**Danio rerio mtch2 (Mitochondrial carrier homolog 2) [Q9PUL9]**

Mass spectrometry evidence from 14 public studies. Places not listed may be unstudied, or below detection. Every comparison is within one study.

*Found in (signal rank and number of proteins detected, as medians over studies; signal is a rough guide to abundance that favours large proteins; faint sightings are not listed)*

ventricle; no. 270 of 5000 (1 study)
atrium; no. 300 of 5300 (1 study)
heart; no. 190 of 1200 (1 study)
heart atrium; no. 200 of 830 (1 study)
heart ventricle; no. 170 of 440 (1 study)
embryo; no. 620 of 3800 (1 study)
liver; no. 880 of 5200 (1 study)
sperm; no. 870 of 4700 (1 study)
medulla oblongata; no. 350 of 580 (1 study)
tectum and habenula; no. 420 of 720 (1 study)
telencephalon; no. 430 of 700 (1 study)
larval trunk; no. 1300 of 5700 (1 study)
PAC2 cells; no. 1500 of 6400 (1 study)
testis; no. 670 of 1100 (1 study)
endothelial cells; no. 1100 of 2000 (1 study)
eye; no. 1400 of 2700 (1 study)
gastrointestinal tract; no. 1100 of 1700 (1 study)